**pilB (Type IV pilus assembly ATPase PilB), Pseudomonas aeruginosa**

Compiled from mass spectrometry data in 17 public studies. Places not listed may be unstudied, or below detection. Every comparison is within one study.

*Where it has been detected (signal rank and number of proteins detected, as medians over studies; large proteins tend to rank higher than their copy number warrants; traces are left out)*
cultured cells (Pseudomonas aeruginosa with Pseudomonas phage WCHPA-P1); no. 670 of 3400 (1 study)
cultured cells (Pseudomonas aeruginosa with Pseudomonas phage phiKZ); no. 900 of 3000 (2 studies, 740 to 1100)
cultured cells; no. 1200 of 2700 (14 studies, middle half 900 to 1500)
intracellular in epithelial cells (Pseudomonas aeruginosa with Homo sapiens); no. 1600 of 4200 (1 study)

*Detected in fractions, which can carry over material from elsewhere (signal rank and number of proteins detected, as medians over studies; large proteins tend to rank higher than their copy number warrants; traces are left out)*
cultured cells, extracellular vesicles; no. 380 of 1800 (1 study)

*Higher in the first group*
carbenicillin (4 h) vs untreated 4 h control [Pseudomonas aeruginosa clinical isolate LESB58 grown in cation-adjusted Mueller-Hinton broth]: 3.6-fold (n=4)
oxaborole-resistant mutant 11 vs wild type [Pseudomonas aeruginosa cultured in LB medium to early stationary phase]: 1.5-fold (n=4)

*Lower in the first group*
10 µM D3 vs DMSO [Pseudomonas aeruginosa PAO1 cells]: 1.6-fold (n=4)